Title: Protein abundance in wild-type human cultured cells from a PLPBP knockout study (rows 1–297 of 4458)

This is the proteome of unmodified human cultured cells that served as controls for cells lacking PLPBP. PLPBP (pyridoxal 5'-phosphate-binding protein, formerly PROSC) binds the active form of vitamin B6 and is thought to help keep intracellular pyridoxal 5'-phosphate at the right level. Loss-of-function mutations in the gene cause a vitamin B6-dependent epilepsy.

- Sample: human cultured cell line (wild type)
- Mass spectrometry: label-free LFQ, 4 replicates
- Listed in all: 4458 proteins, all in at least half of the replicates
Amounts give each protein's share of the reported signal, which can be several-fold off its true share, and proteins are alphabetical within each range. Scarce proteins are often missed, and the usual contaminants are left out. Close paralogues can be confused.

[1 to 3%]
- ACTG1 Actin, cytoplasmic 2 [P63261]
- EEF2 Elongation factor 2 [P13639]
- ENO1 Alpha-enolase [P06733]
- GAPDH Glyceraldehyde-3-phosphate dehydrogenase [P04406]
- HSP90AB1 Heat shock protein HSP 90-beta [P08238]
- HSPA1B/HSPA1A Heat shock 70 kDa protein 1B [P0DMV9]
- HSPD1 60 kDa heat shock protein, mitochondrial [P10809]
- TUBA1B/TUBA4A Tubulin alpha-1B chain [P68363]
- TUBB4B Tubulin beta-4B chain [P68371]

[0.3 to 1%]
- ALDOA Fructose-bisphosphate aldolase A [P04075]
- ATP5F1A ATP synthase F(1) complex subunit alpha, mitochondrial [P25705]
- ATP5F1B ATP synthase F(1) complex subunit beta, mitochondrial [P06576]
- B4DVJ0 Glucose-6-phosphate isomerase
- CCT2 T-complex protein 1 subunit beta [P78371]
- CCT3 T-complex protein 1 subunit gamma [P49368]
- CCT8 T-complex protein 1 subunit theta [P50990]
- CFL1 Cofilin-1 [P23528]
- CKB Creatine kinase B-type [P12277]
- CLTC Clathrin heavy chain 1 [Q00610]
- DYNC1H1 Cytoplasmic dynein 1 heavy chain 1 [Q14204]
- EEF1A1 Elongation factor 1-alpha 1 [P68104]
- EEF1G Elongation factor 1-gamma [P26641]
- EIF4A1 Eukaryotic initiation factor 4A-I [P60842]
- FASN Fatty acid synthase [P49327]
- HSP90AA1 Heat shock protein HSP 90-alpha [P07900]
- HSPA5 Endoplasmic reticulum chaperone BiP [P11021]
- HSPA8 Heat shock cognate 71 kDa protein [P11142]
- LDHA L-lactate dehydrogenase A chain [P00338]
- LDHB L-lactate dehydrogenase B chain [P07195]
- MYH9 Myosin-9 [P35579]
- NME1-NME2 Nucleoside diphosphate kinase [Q32Q12]
- PARP1 Poly [ADP-ribose] polymerase 1 [P09874]
- PGK1 Phosphoglycerate kinase 1 [P00558]
- PHGDH D-3-phosphoglycerate dehydrogenase [O43175]
- PKM Pyruvate kinase PKM [P14618]
- PPIA Peptidyl-prolyl cis-trans isomerase A [P62937]
- PRDX1 Peroxiredoxin-1 [Q06830]
- PRKDC DNA-dependent protein kinase catalytic subunit [P78527]
- RPS27A Ubiquitin-ribosomal protein eS31 fusion protein [P62979]
- SLC25A5 ADP/ATP translocase 2 [P05141]
- TPI1 Triosephosphate isomerase [P60174]
- TUBB Tubulin beta chain [P07437]
- UBA1 Ubiquitin-like modifier-activating enzyme 1 [P22314]
- YWHAE 14-3-3 protein epsilon [P62258]

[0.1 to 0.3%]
- ACAT1 Acetyl-CoA acetyltransferase, mitochondrial [P24752]
- ACLY ATP-citrate synthase [P53396]
- ACTC1/ACTA1 Actin, alpha cardiac muscle 1 [P68032]
- ACTN4 Alpha-actinin-4 [O43707]
- AHCY Adenosylhomocysteinase [P23526]
- ALDH18A1 Delta-1-pyrroline-5-carboxylate synthase [P54886]
- ANXA5 Annexin A5 [P08758]
- ARF1/ARF3 ADP-ribosylation factor 1 [P84077]
- ARHGDIA Rho GDP-dissociation inhibitor 1 [P52565]
- ATIC Bifunctional purine biosynthesis protein ATIC [P31939]
- ATP1A1 Sodium/potassium-transporting ATPase subunit alpha-1 [P05023]
- B4E0X8 Far upstream element-binding protein 1
- CA2 Carbonic anhydrase 2 [P00918]
- CACYBP Calcyclin-binding protein [Q9HB71]
- CALM3/CALM2/CALM1 Calmodulin-3 [P0DP25]
- CALR Calreticulin [P27797]
- CAND1 Cullin-associated NEDD8-dissociated protein 1 [Q86VP6]
- CANX Calnexin [P27824]
- CAP1 Adenylyl cyclase-associated protein 1 [Q01518]
- CCT4 T-complex protein 1 subunit delta [P50991]
- CCT5 T-complex protein 1 subunit epsilon [P48643]
- CCT6A T-complex protein 1 subunit zeta [P40227]
- CCT7 T-complex protein 1 subunit eta [Q99832]
- COPA Coatomer subunit alpha [P53621]
- CS Citrate synthase, mitochondrial [O75390]
- CSE1L Exportin-2 [P55060]
- CSTB Cystatin-B [P04080]
- DDB1 DNA damage-binding protein 1 [Q16531]
- DKFZp686J1372 Epididymis luminal protein 189 [Q5HYB6]
- EIF3A Eukaryotic translation initiation factor 3 subunit A [Q14152]
- EIF5A/EIF5AL1 Eukaryotic translation initiation factor 5A-1 [P63241]
- EPRS1 Bifunctional glutamate/proline--tRNA ligase [P07814]
- FKBP4 Peptidyl-prolyl cis-trans isomerase FKBP4 [Q02790]
- FLNA Filamin-A [P21333]
- FLNB Filamin-B [O75369]
- GANAB Neutral alpha-glucosidase AB [Q14697]
- GART Trifunctional purine biosynthetic protein adenosine-3 [P22102]
- GCN1 Stalled ribosome sensor GCN1 [Q92616]
- GDI2 Rab GDP dissociation inhibitor beta [P50395]
- GOT2 Aspartate aminotransferase, mitochondrial [P00505]
- GSTP1 Glutathione S-transferase P [P09211]
- HEL-S-74 Lactoylglutathione lyase [V9HW62]
- HMGB1 High mobility group protein B1 [P09429]
- HNRNPK Heterogeneous nuclear ribonucleoprotein K [B4DUQ1]
- HNRNPM Heterogeneous nuclear ribonucleoprotein M [P52272]
- HNRNPU Heterogeneous nuclear ribonucleoprotein U [Q00839]
- HSP90B1 Endoplasmin [P14625]
- HSPA4 Heat shock 70 kDa protein 4 [P34932]
- HSPA9 Stress-70 protein, mitochondrial [P38646]
- HSPE1 10 kDa heat shock protein, mitochondrial [P61604]
- HSPH1 Heat shock protein 105 kDa [Q92598]
- IARS1 Isoleucine--tRNA ligase, cytoplasmic [P41252]
- IMPDH2 Inosine-5'-monophosphate dehydrogenase 2 [P12268]
- IPO5 Importin-5 [O00410]
- IQGAP1 Ras GTPase-activating-like protein IQGAP1 [P46940]
- KHSRP Far upstream element-binding protein 2 [Q92945]
- KPNA2 Importin subunit alpha-1 [P52292]
- KPNB1 Importin subunit beta-1 [Q14974]
- LARS1 Leucine--tRNA ligase, cytoplasmic [Q9P2J5]
- LRPPRC Leucine-rich PPR motif-containing protein, mitochondrial [P42704]
- LTA4H Leukotriene A-4 hydrolase [P09960]
- MDH2 Malate dehydrogenase, mitochondrial [P40926]
- MIF Macrophage migration inhibitory factor [P14174]
- MTHFD1 C-1-tetrahydrofolate synthase, cytoplasmic [P11586]
- MYH10 Myosin-10 [P35580]
- NAP1L1 Nucleosome assembly protein 1-like 1 [P55209]
- NASP Nuclear autoantigenic sperm protein [P49321]
- NCL Nucleolin [P19338]
- NONO Non-POU domain-containing octamer-binding protein [Q15233]
- NPEPPS Puromycin-sensitive aminopeptidase [P55786]
- NPM1 Nucleophosmin [P06748]
- OAT Ornithine aminotransferase, mitochondrial [P04181]
- P4HB Protein disulfide-isomerase [P07237]
- PA2G4 Proliferation-associated protein 2G4 [Q9UQ80]
- PABPC1 Polyadenylate-binding protein 1 [P11940]
- PAICS Bifunctional phosphoribosylaminoimidazole carboxylase/phosphoribosylaminoimidazole succinocarboxamide synthetase [P22234]
- PCBP2 Poly(rC) binding protein 2 [F8VXH9]
- PCNA Proliferating cell nuclear antigen [P12004]
- PDIA3 Protein disulfide-isomerase A3 [P30101]
- PDIA4 Protein disulfide-isomerase A4 [P13667]
- PDIA6 Protein disulfide-isomerase A6 [Q15084]
- PEBP1 Phosphatidylethanolamine-binding protein 1 [P30086]
- PFN1 Profilin-1 [P07737]
- PGAM1 Phosphoglycerate mutase 1 [P18669]
- PGD 6-phosphogluconate dehydrogenase, decarboxylating [P52209]
- PHB1 Prohibitin 1 [P35232]
- PHB2 Prohibitin-2 [Q99623]
- PLS3 Plastin-3 [P13797]
- PPA1 Inorganic pyrophosphatase [Q15181]
- PPIB Peptidyl-prolyl cis-trans isomerase B [P23284]
- PPP2R1A Serine/threonine-protein phosphatase 2A 65 kDa regulatory subunit A alpha isoform [P30153]
- PRDX2 Peroxiredoxin-2 [P32119]
- PRDX3 Thioredoxin-dependent peroxide reductase, mitochondrial [P30048]
- PRDX6 Peroxiredoxin-6 [P30041]
- PSAT1 Phosphoserine aminotransferase [Q9Y617]
- PTBP1 Polypyrimidine tract-binding protein 1 [P26599]
- PYGL Glycogen phosphorylase, liver form [P06737]
- RACK1 Small ribosomal subunit protein RACK1 [P63244]
- RAN GTP-binding nuclear protein Ran [P62826]
- RARS1 Arginine--tRNA ligase, cytoplasmic [P54136]
- RBBP7 Histone-binding protein RBBP7 [Q16576]
- RPL13 Large ribosomal subunit protein eL13 [P26373]
- RPL3 Large ribosomal subunit protein uL3 [P39023]
- RPL4 Large ribosomal subunit protein uL4 [P36578]
- RPL5 Large ribosomal subunit protein uL18 [P46777]
- RPL7 Large ribosomal subunit protein uL30 [P18124]
- RPL8 Large ribosomal subunit protein uL2 [P62917]
- RPLP0 Large ribosomal subunit protein uL10 [P05388]
- RPLP2 Large ribosomal subunit protein P2 [P05387]
- RPN1 Dolichyl-diphosphooligosaccharide--protein glycosyltransferase subunit 1 [P04843]
- RPS13 Small ribosomal subunit protein uS15 [P62277]
- RPS3 Small ribosomal subunit protein uS3 [P23396]
- RPS3A Small ribosomal subunit protein eS1 [P61247]
- RPS4X Small ribosomal subunit protein eS4, X isoform [P62701]
- RPS7 Small ribosomal subunit protein eS7 [P62081]
- RPS8 Small ribosomal subunit protein eS8 [P62241]
- RPS9 Small ribosomal subunit protein uS4 [P46781]
- RPSA Small ribosomal subunit protein uS2 [P08865]
- SET/SETSIP Protein SET [Q01105]
- SF3B1 Splicing factor 3B subunit 1 [O75533]
- SF3B3 Splicing factor 3B subunit 3 [Q15393]
- SFPQ Splicing factor, proline- and glutamine-rich [P23246]
- SHMT2 Serine hydroxymethyltransferase, mitochondrial [P34897]
- SND1 Staphylococcal nuclease domain-containing protein 1 [Q7KZF4]
- SNRNP200 U5 small nuclear ribonucleoprotein 200 kDa helicase [O75643]
- SOD1 Superoxide dismutase [Cu-Zn] [P00441]
- SSB Lupus La protein [P05455]
- STIP1 Stress-induced-phosphoprotein 1 [P31948]
- TAGLN2 Transgelin-2 [P37802]
- TCP1 T-complex protein 1 subunit alpha [P17987]
- TKT Transketolase [P29401]
- TLN1 Talin-1 [Q9Y490]
- TRAP1 Heat shock protein 75 kDa, mitochondrial [Q12931]
- TRIM28 Transcription intermediary factor 1-beta [Q13263]
- TUFM Elongation factor Tu, mitochondrial [P49411]
- TXN Thioredoxin [P10599]
- VCL Vinculin [P18206]
- VCP Transitional endoplasmic reticulum ATPase [P55072]
- VDAC1 Non-selective voltage-gated ion channel VDAC1 [P21796]
- VDAC2 Non-selective voltage-gated ion channel VDAC2 [P45880]
- VIM Vimentin [P08670]
- XPO1 Exportin-1 [O14980]
- XRCC5 X-ray repair cross-complementing protein 5 [P13010]
- XRCC6 X-ray repair cross-complementing protein 6 [P12956]
- YARS1 Tyrosine--tRNA ligase, cytoplasmic [P54577]
- YWHAB 14-3-3 protein beta/alpha [P31946]
- YWHAZ 14-3-3 protein zeta/delta [P63104]

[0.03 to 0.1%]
- AARS1 Alanine--tRNA ligase, cytoplasmic [P49588]
- ACO2 Aconitate hydratase, mitochondrial [Q99798]
- AIFM1 Apoptosis-inducing factor 1, mitochondrial [O95831]
- AK2 Adenylate kinase 2, mitochondrial [P54819]
- AKR1B1 Aldo-keto reductase family 1 member B1 [P15121]
- ASNS Asparagine synthetase [glutamine-hydrolyzing] [P08243]
- B4E2Z3 Amino acid transporter heavy chain SLC3A2
- C1QBP Complement component 1 Q subcomponent-binding protein, mitochondrial [Q07021]
- CAD Multifunctional protein CAD [P27708]
- CBR1 Carbonyl reductase [NADPH] 1 [P16152]
- CDK1 Cyclin-dependent kinase 1 [P06493]
- CKAP5 Cytoskeleton-associated protein 5 [Q14008]
- CKMT1A Creatine kinase U-type, mitochondrial [P12532]
- COPB1 Coatomer subunit beta [P53618]
- COPB2 Coatomer subunit beta' [P35606]
- COX4I1 Cytochrome c oxidase subunit 4 isoform 1, mitochondrial [P13073]
- DARS1 Aspartate--tRNA ligase, cytoplasmic [P14868]
- DBI Acyl-CoA-binding protein [P07108]
- DDX39B Spliceosome RNA helicase DDX39B [Q13838]
- DDX5 Probable ATP-dependent RNA helicase DDX5 [P17844]
- DNAJA1 DnaJ homolog subfamily A member 1 [P31689]
- DRIP4 Programmed cell death 6-interacting protein [Q4W4Y1]
- ECHS1 Enoyl-CoA hydratase, mitochondrial [P30084]
- EEF1B2 Elongation factor 1-beta [P24534]
- EEF1D Elongation factor 1-delta [E9PRY8]
- EFTUD2 116 kDa U5 small nuclear ribonucleoprotein component [Q15029]
- EIF3C/EIF3CL Eukaryotic translation initiation factor 3 subunit C [Q99613]
- EIF3L Eukaryotic translation initiation factor 3 subunit L [Q9Y262]
- EIF4A3 Eukaryotic initiation factor 4A-III [P38919]
- EIF4G1 Eukaryotic translation initiation factor 4 gamma 1 [Q04637]
- ETFA Electron transfer flavoprotein subunit alpha, mitochondrial [P13804]
- EZR Ezrin [P15311]
- GMPS GMP synthase [glutamine-hydrolyzing] [P49915]
- HADHA Trifunctional enzyme subunit alpha, mitochondrial [P40939]
- HDLBP Vigilin [Q00341]
- HINT1 Adenosine 5'-monophosphoramidase HINT1 [P49773]
- HNRNPA1 Heterogeneous nuclear ribonucleoprotein A1 [P09651]
- HNRNPA2B1 Heterogeneous nuclear ribonucleoproteins A2/B1 [P22626]
- HPRT1 Hypoxanthine-guanine phosphoribosyltransferase [P00492]
- HSD17B10 3-hydroxyacyl-CoA dehydrogenase type-2 [Q99714]
- HYOU1 Hypoxia up-regulated protein 1 [Q9Y4L1]
- ILF3 Interleukin enhancer-binding factor 3 [Q12906]
- IMMT MICOS complex subunit MIC60 [Q16891]
- IPO7 Importin-7 [O95373]
- KARS1 Lysine--tRNA ligase [Q15046]
- LRRC59 Leucine-rich repeat-containing protein 59 [Q96AG4]
- MARS1 Methionine--tRNA ligase, cytoplasmic [P56192]
- MCM2 DNA replication licensing factor MCM2 [P49736]
- MCM7 DNA replication licensing factor MCM7 [P33993]
- MDH1 Malate dehydrogenase, cytoplasmic [P40925]
- MYL6 Myosin light polypeptide 6 [P60660]
- NUDC Nuclear migration protein nudC [Q9Y266]
- OLA1 Obg-like ATPase 1 [Q9NTK5]
- PARK7 Parkinson disease protein 7 [Q99497]
- PCBP1 Poly(rC)-binding protein 1 [Q15365]
- PGRMC1 Membrane-associated progesterone receptor component 1 [O00264]
- PRDX4 Peroxiredoxin-4 [Q13162]
- PRKCSH Glucosidase 2 subunit beta [P14314]
- PRMT1 Protein arginine N-methyltransferase 1 [Q99873]
- PRPF8 Pre-mRNA-processing-splicing factor 8 [Q6P2Q9]
- PSMA5 Proteasome subunit alpha type-5 [P28066]
- PSMA7 Proteasome subunit alpha type-7 [O14818]
- PSMC3 26S proteasome regulatory subunit 6A [R4GNH3]
- PSMC5 26S proteasome regulatory subunit 8 [P62195]
- PSMD1 26S proteasome non-ATPase regulatory subunit 1 [Q99460]
- PSMD11 26S proteasome non-ATPase regulatory subunit 11 [O00231]
- PSMD13 26S proteasome non-ATPase regulatory subunit 13 [B4DJ66]
- PSMD2 26S proteasome non-ATPase regulatory subunit 2 [Q13200]
- PSMD3 26S proteasome non-ATPase regulatory subunit 3 [O43242]
- QARS1 Glutamine--tRNA ligase [P47897]
- RAB1B Ras-related protein Rab-1B [Q9H0U4]
- RBBP4 Histone-binding protein RBBP4 [Q09028]
- RPL10 Large ribosomal subunit protein uL16 [P27635]
- RPL13A Large ribosomal subunit protein uL13 [P40429]
- RPL17 Large ribosomal subunit protein uL22 [P18621]
- RPL18 Large ribosomal subunit protein eL18 [Q07020]
- RPL18A Large ribosomal subunit protein eL20 [Q02543]
- RPL19 Large ribosomal subunit protein eL19 [P84098]
- RPL21 Large ribosomal subunit protein eL21 [P46778]
- RPL23A Large ribosomal subunit protein uL23 [P62750]
- RPL6 Large ribosomal subunit protein eL6 [Q02878]
- RPL7A Large ribosomal subunit protein eL8 [P62424]
- RPN2 Dolichyl-diphosphooligosaccharide--protein glycosyltransferase subunit 2 [P04844]
- RPS14 Small ribosomal subunit protein uS11 [P62263]
- RPS15A Small ribosomal subunit protein uS8 [P62244]
- RPS16 Small ribosomal subunit protein uS9 [P62249]
- RPS19 Small ribosomal subunit protein eS19 [P39019]
- RPS2 Small ribosomal subunit protein uS5 [P15880]
- RPS20 Small ribosomal subunit protein uS10 [P60866]
- RPS6 Small ribosomal subunit protein eS6 [P62753]
- RTCB RNA-splicing ligase RtcB homolog [Q9Y3I0]
- RUVBL1 RuvB-like 1 [Q9Y265]
- RUVBL2 RuvB-like 2 [Q9Y230]
- SERPINH1 Serpin H1 [P50454]
- SFXN1 Sideroflexin-1 [Q9H9B4]
- SLC25A3 Solute carrier family 25 member 3 [Q00325]
- SPTAN1 Spectrin alpha chain, non-erythrocytic 1 [Q13813]
- SPTBN1 Spectrin beta chain, non-erythrocytic 1 [Q01082]
- SSBP1 Single-stranded DNA-binding protein, mitochondrial [Q04837]
- ST13/ST13P5 Hsc70-interacting protein [P50502]
- STRAP Serine-threonine kinase receptor-associated protein [Q9Y3F4]
- SUPT16H FACT complex subunit SPT16 [Q9Y5B9]
- SYNCRIP Heterogeneous nuclear ribonucleoprotein Q [O60506]
- TALDO1 Transaldolase [P37837]
- TARS1 Threonine--tRNA ligase 1, cytoplasmic [P26639]
- YWHAQ 14-3-3 protein theta [P27348]

Chaperones (HSP90, HSP70 and the CCT chaperonin subunits), actin and tubulins, translation elongation factors and glycolytic enzymes fill the top of the list, as is usual for rapidly dividing cultured cells. Creatine kinase B and the serine-synthesis enzyme PHGDH also rank highly.